**SLC25A5 (ADP/ATP translocase), Equus caballus**

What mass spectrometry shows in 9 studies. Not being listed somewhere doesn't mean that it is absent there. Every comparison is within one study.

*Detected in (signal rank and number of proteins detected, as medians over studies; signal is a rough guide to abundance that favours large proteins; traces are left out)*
yolk sac fluid  rank 60 of 660 (1 study)
deep digital flexor tendon  rank 300 of 3900 (1 study)
common digital extensor tendon  rank 320 of 3800 (1 study)
superficial digital flexor tendon  rank 400 of 4600 (1 study)
sperm  rank 86 of 190 (2 studies, 64 to 110)
endometrium  rank 320 of 2000 (1 study)
articular cartilage  rank 550 of 3000 (1 study)
myofibroblasts  rank 690 of 3200 (1 study)
dental pulp  rank 410 of 880 (1 study)
right atrium  rank 1900 of 4800 (1 study)
left ventricle  rank 1800 of 4500 (1 study)
right ventricle  rank 2100 of 4600 (1 study)
left atrium  rank 2600 of 4500 (1 study)